== alpha-Glutamylglutamic acid ==

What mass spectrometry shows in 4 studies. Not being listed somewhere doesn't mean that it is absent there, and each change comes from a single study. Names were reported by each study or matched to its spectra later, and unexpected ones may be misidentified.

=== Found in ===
skeletal muscle (Bos taurus)  1 study
blood serum (Homo sapiens)  1 study
stomach contents (Mus musculus)  1 study
proximal small intestine contents (Mus musculus)  1 study
mid small intestine contents (Mus musculus)  1 study
distal small intestine contents (Mus musculus)  1 study
cecal contents (Mus musculus)  1 study
colon contents (Mus musculus)  1 study
rumen fluid (Ovis aries)  1 study

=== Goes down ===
luminal contents of the cecum of C57BL/6 mice; amoxicillin vs vehicle: 5-fold (n=6)
luminal contents of the colon of C57BL/6 mice; amoxicillin vs vehicle: 1.6-fold (n=5)
luminal contents of the distal small intestine of C57BL/6 mice; amoxicillin vs vehicle: 2.1-fold (n=6)